Os01g0108200, Prolyl endopeptidase in Oryza sativa

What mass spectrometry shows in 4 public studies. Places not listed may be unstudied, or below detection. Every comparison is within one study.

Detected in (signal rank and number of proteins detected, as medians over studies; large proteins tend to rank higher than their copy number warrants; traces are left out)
• shoot: rank 1700 of 4300 (1 study)
• shoot (Oryza sativa with Rhizoctonia solani): rank 1800 of 4300 (1 study)
• leaf: rank 3500 of 7500 (3 studies, 2800 to 3600)
• seed: rank 3400 of 6000 (1 study)

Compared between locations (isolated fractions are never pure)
• seed vs leaf, in Oryza sativa: 1.6x lower (n=3)